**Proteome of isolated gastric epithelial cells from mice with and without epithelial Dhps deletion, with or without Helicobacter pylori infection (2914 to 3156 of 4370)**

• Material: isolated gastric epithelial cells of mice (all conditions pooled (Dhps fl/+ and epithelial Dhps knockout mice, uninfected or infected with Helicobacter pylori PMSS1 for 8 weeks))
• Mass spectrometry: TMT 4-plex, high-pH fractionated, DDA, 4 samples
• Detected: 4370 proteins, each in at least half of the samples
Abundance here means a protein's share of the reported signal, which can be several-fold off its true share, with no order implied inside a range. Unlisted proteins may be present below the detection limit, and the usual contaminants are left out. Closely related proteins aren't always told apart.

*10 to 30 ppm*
Aladin (Aaas); Peroxisomal acyl-coenzyme A oxidase 2 (Acox2); Delta-aminolevulinic acid dehydratase (Alad); Protein AMBP (Ambp); Anaphase-promoting complex subunit 2 (Anapc2); Anoctamin-10 (Ano10); Anoctamin-7 (Ano7); Amyloid beta precursor like protein 2 (Aplp2); ADP-ribosylation factor-related protein 1 (Arfrp1); Rho GTPase-activating protein 17 (Arhgap17); AT-rich interactive domain-containing protein 1A (Arid1a); Cysteine protease ATG4B (Atg4b); Phospholipid-transporting ATPase IF (Atp11b); V-type proton ATPase subunit S1 (Atp6ap1); V-type proton ATPase 116 kDa subunit a 2 (Atp6v0a2); Brain acid soluble protein 1 (Basp1); Calcium/calmodulin-dependent protein kinase type II subunit gamma (Camk2g); Caspase-1 (Casp1); Coiled-coil and C2 domain-containing protein 1B (Cc2d1b); Cell division cycle protein 23 homolog (Cdc23); Chymotrypsin-like elastase family member 2A (Cela2a); Chitinase-like protein 4 (Chil4); Rab proteins geranylgeranyltransferase component A 1 (Chm).
Charged multivesicular body protein 2b (Chmp2b); Charged multivesicular body protein 5 (Chmp5); Calcium and integrin-binding protein 1 (Cib1); Creatine kinase M-type (Ckm); Chloride channel CLIC-like protein 1 (Clcc1); CKLF-like MARVEL transmembrane domain-containing protein 7 (Cmtm7); CCR4-NOT transcription complex subunit 3 (Cnot3); Cytochrome c oxidase assembly protein COX16 homolog, mitochondrial (Cox16); Cytochrome c oxidase assembly protein COX20, mitochondrial (Cox20); EF-hand calcium-binding domain-containing protein 4A (Cracr2b); Cysteine-rich protein 2 (Crip2); Crooked neck-like protein 1 (Crnkl1); Beta-catenin-like protein 1 (Ctnnbl1); RNA polymerase-associated protein CTR9 homolog (Ctr9); Chymotrypsinogen B (Ctrb1); Pro-cathepsin H (Ctsh); Cathepsin Z (Ctsz); Cytochrome P450 2D10 (Cyp2d10); Leukotriene-B4 omega-hydroxylase 3 (Cyp4f14); Death-associated protein kinase 3 (Dapk3); Acyl-CoA-binding protein (Dbi); Derlin-2 (Derl2); Desmin (Des).
Dehydrogenase/reductase SDR family member 11 (Dhrs11); Disco-interacting protein 2 homolog B (Dip2b); DIS3-like exonuclease 2 (Dis3l2); DnaJ homolog subfamily C member 7 (Dnajc7); Dual specificity protein phosphatase 3 (Dusp3); Nondiscriminating glutamyl-tRNA synthetase EARS2, mitochondrial (Ears2); Translation initiation factor eIF2B subunit beta (Eif2b2); Translation initiation factor eIF2B subunit delta (Eif2b4); Ephrin type-A receptor 2 (Epha2); Ephrin type-B receptor 3 (Ephb3); Epsin-1 (Epn1); Epidermal growth factor receptor substrate 15-like 1 (Eps15l1); Nuclease EXOG, mitochondrial (Exog); Exosome complex component 10 (Exosc10); Oxaloacetate tautomerase Fahd2a, mitochondrial (Fahd2a); Protein FAM136A (Fam136a); Fermitin family homolog 3 (Fermt3); Peptidyl-prolyl cis-trans isomerase FKBP9 (Fkbp9); Ferritin heavy chain (Fth1); RNA-binding protein FXR1 (Fxr1); 2-amino-3-ketobutyrate coenzyme A ligase, mitochondrial (Gcat); Guanine nucleotide-binding protein G(i) subunit alpha-1 (Gnai1); Nucleolar GTP-binding protein 2 (Gnl2).
Guanine nucleotide-binding protein-like 3 (Gnl3); Golgi phosphoprotein 3-like (Golph3l); Golgi reassembly-stacking protein 1 (Gorasp1); Retinoic acid-induced protein 3 (Gprc5a); GRAM domain-containing protein 2B (Gramd2b); Progranulin (Grn); G-rich sequence factor 1 (Grsf1); Glycogen synthase kinase-3 alpha (Gsk3a); GTP-binding protein 1 (Gtpbp1); E3 ubiquitin-protein ligase HECTD1 (Hectd1); Heat shock 70 kDa protein 4L (Hspa4l); Islet cell autoantigen 1 (Ica1); Interferon-activable protein 211 (Ifi211); T-cell immunomodulatory protein (Itfg1); Integrin alpha-1 (Itga1); Integrin alpha-3 (Itga3); Influenza virus NS1A-binding protein homolog (Ivns1abp); Protein KRI1 homolog (Kri1); Ragulator complex protein LAMTOR1 (Lamtor1); DNA ligase 1 (Lig1); LIM and senescent cell antigen-like-containing domain protein 2 (Lims2); Leucine-rich repeat flightless-interacting protein 1 (Lrrfip1); Latexin (Lxn).
Mitotic spindle assembly checkpoint protein MAD2A (Mad2l1); Endoplasmic reticulum mannosyl-oligosaccharide 1,2-alpha-mannosidase (Man1b1); MAP kinase-activated protein kinase 2 (Mapkapk2); Malignant T-cell-amplified sequence 1 (Mcts1); LRP chaperone MESD (Mesd); Methionine aminopeptidase 1 (Metap1); Alpha-1,3-mannosyl-glycoprotein 4-beta-N-acetylglucosaminyltransferase A (Mgat4a); Migration and invasion enhancer 1 (Mien1); Misshapen-like kinase 1 (Mink1); ER membrane protein complex subunit 5 (Mmgt1); Large ribosomal subunit protein bL21m (Mrpl21); Large ribosomal subunit protein bL27m (Mrpl27); Large ribosomal subunit protein bL32m (Mrpl32); Large ribosomal subunit protein mL40 (Mrpl40); Large ribosomal subunit protein mL48 (Mrpl48); Small ribosomal subunit protein uS12m (Mrps12); Murinoglobulin-1 (Mug1); Myosin regulatory light polypeptide 9 (Myl9); SOSS complex subunit B1 (Nabp2); NEDD8-activating enzyme E1 regulatory subunit (Nae1); N-acylneuraminate-9-phosphatase (Nanp); Arylamine N-acetyltransferase 2 (Nat2); N-acetyltransferase 8F1 (Nat8f1).
Nuclear receptor coactivator 5 (Ncoa5); NADH dehydrogenase [ubiquinone] 1 alpha subcomplex assembly factor 3 (Ndufaf3); Arginine-hydroxylase NDUFAF5, mitochondrial (Ndufaf5); NIF3-like protein 1 (Nif3l1); 60S ribosome subunit biogenesis protein NIP7 homolog (Nip7); NIPA-like protein 2 (Nipal2); NF-kappa-B inhibitor-interacting Ras-like protein 2 (Nkiras2); NLR family member X1 (Nlrx1); Nucleoside diphosphate kinase 3 (Nme3); Nucleolar protein 11 (Nol11); Nuclear protein localization protein 4 homolog (Nploc4); COUP transcription factor 2 (Nr2f2); Nurim (Nrm); 5'-nucleotidase domain-containing protein 1 (Nt5dc1); Nuclear pore complex protein Nup54 (Nup54); Nucleoporin p58/p45 (Nup58); Nuclear pore complex protein Nup88 (Nup88); 5-oxoprolinase (Oplah); tRNA N6-adenosine threonylcarbamoyltransferase (Osgep); Oxidation resistance protein 1 (Oxr1); MLV-related proviral Env polyprotein (P10404); Platelet-activating factor acetylhydrolase IB subunit alpha2 (Pafah1b2); Paralemmin-3 (Palm3).
Probable proline--tRNA ligase, mitochondrial (Pars2); PCI domain-containing protein 2 (Pcid2); Peroxisomal trans-2-enoyl-CoA reductase (Pecr); Protein PET100 homolog, mitochondrial (Pet100); GPI-N-acetylgalactosamine transferase PGAP4 (Pgap4); Pleckstrin homology-like domain family A member 1 (Phlda1); GPI-anchor transamidase (Pigk); Polymeric immunoglobulin receptor (Pigr); Cytoplasmic phosphatidylinositol transfer protein 1 (Pitpnc1); Plakophilin-4 (Pkp4); 1-phosphatidylinositol 4,5-bisphosphate phosphodiesterase gamma-2 (Plcg2); Pleckstrin homology domain-containing family A member 2 (Plekha2); Pleiotropic regulator 1 (Plrg1); RNA-binding protein PNO1 (Pno1); Purine nucleoside phosphorylase (Pnp); DNA-directed RNA polymerases I, II, and III subunit RPABC3 (Polr2h); Suppressor of SWI4 1 homolog (Ppan); Inositol hexakisphosphate and diphosphoinositol-pentakisphosphate kinase 2 (Ppip5k2); Serine/threonine-protein phosphatase 2A 56 kDa regulatory subunit gamma isoform (Ppp2r5c); Serine/threonine-protein phosphatase 6 catalytic subunit (Ppp6c); Prolyl endopeptidase-like (Prepl); 5'-AMP-activated protein kinase catalytic subunit alpha-2 (Prkaa2); cAMP-dependent protein kinase type II-beta regulatory subunit (Prkar2b).
Protein arginine N-methyltransferase 1 (Prmt1); U4/U6 small nuclear ribonucleoprotein Prp3 (Prpf3); Pre-mRNA-splicing factor 38B (Prpf38b); Phosphoribosyl pyrophosphate synthase-associated protein 2 (Prpsap2); Proteasome subunit alpha type-5 (Psma5); Proteasome subunit beta type-4 (Psmb4); Proteasome subunit beta type-8 (Psmb8); Parathymosin (Ptms); Tyrosine-protein phosphatase non-receptor type 9 (Ptpn9); Receptor-type tyrosine-protein phosphatase N2 (Ptprn2); Pseudouridylate synthase 1 homolog (Pus1); Apoptosis-associated speck-like protein containing a CARD (Pycard); Ras-related protein Rab-3A (Rab3a); Ran-binding protein 3 (Ranbp3); Ras-related protein Rap-2c (Rap2c); RNA-binding protein 10 (Rbm10); E3 ubiquitin-protein ligase RBX1 (Rbx1); Receptor expression-enhancing protein 6 (Reep6); Transcription factor p65 (Rela); RAB11-binding protein RELCH (Relch); Replication factor C subunit 4 (Rfc4); Ribosomal protein S6 kinase alpha-4 (Rps6ka4); RUN and FYVE domain-containing protein 2 (Rufy2).
Protein S100-A11 (S100a11); Lathosterol oxidase (Sc5d); N-terminal kinase-like protein (Scyl1); SCY1-like protein 2 (Scyl2); Septin-8 (Septin8); Serine incorporator 3 (Serinc3); Sideroflexin-5 (Sfxn5); SH3 domain-containing YSC84-like protein 1 (Sh3yl1); Leucine-rich repeat protein SHOC-2 (Shoc2); Single Ig IL-1-related receptor (Sigirr); Signal-induced proliferation-associated 1-like protein 3 (Sipa1l3); Peroxisomal membrane protein PMP34 (Slc25a17); Long-chain fatty acid transport protein 2 (Slc27a2); Solute carrier family 2, facilitated glucose transporter member 1 (Slc2a1); SRA stem-loop-interacting RNA-binding protein, mitochondrial (Slirp); Mothers against decapentaplegic homolog 4 (Smad4); Stromal membrane-associated protein 1 (Smap1); Structural maintenance of chromosomes protein 4 (Smc4); Synaptosomal-associated protein 29 (Snap29); Small nuclear ribonucleoprotein Sm D3 (Snrpd3); Transcription factor Sp1 (Sp1); Sphingosine kinase 2 (Sphk2); Alpha-N-acetylgalactosaminide alpha-2,6-sialyltransferase 2 (St6galnac2).
Double-stranded RNA-binding protein Staufen homolog 1 (Stau1); Syntaxin-17 (Stx17); Syntaxin-6 (Stx6); Syntaxin-binding protein 6 (Stxbp6); Synaptotagmin-like protein 1 (Sytl1); Protein TANC1 (Tanc1); Tapasin-related protein (Tapbpl); Tax1-binding protein 1 homolog (Tax1bp1); TBC1 domain family member 10A (Tbc1d10a); Treacle protein (Tcof1); Acyl-coenzyme A thioesterase THEM4 (Them4); Complex I assembly factor TIMMDC1, mitochondrial (Timmdc1); Delta(14)-sterol reductase TM7SF2 (Tm7sf2); Transmembrane protein 164 (Tmem164); Protein kish-B (Tmem167b); Transmembrane protein 168 (Tmem168); Protein O-mannosyl-transferase TMEM260 (Tmem260); Mitochondrial import receptor subunit TOM22 homolog (Tomm22); Tubulin polymerization-promoting protein family member 3 (Tppp3); Tumor protein p63-regulated gene 1-like protein (Tprg1l); Trafficking protein particle complex subunit 1 (Trappc1); Trafficking protein particle complex subunit 2-like protein (Trappc2l); Trafficking protein particle complex subunit 5 (Trappc5).
tRNA (guanine(27)-N(2))-dimethyltransferase (Trmt1l); Transthyretin (Ttr); Thioredoxin-interacting protein (Txnip); E3 ubiquitin-protein ligase UBR1 (Ubr1); UBX domain-containing protein 6 (Ubxn6); U3 small nucleolar RNA-associated protein 6 homolog (Utp6); Vacuolar protein sorting-associated protein 11 homolog (Vps11); Wings apart-like protein homolog (Wapl); WD repeat-containing protein 75 (Wdr75); NEDD4-like E3 ubiquitin-protein ligase WWP1 (Wwp1); Exportin-6 (Xpo6); DBIRD complex subunit ZNF326 (Znf326); Zinc finger protein ZPR1 (Zpr1).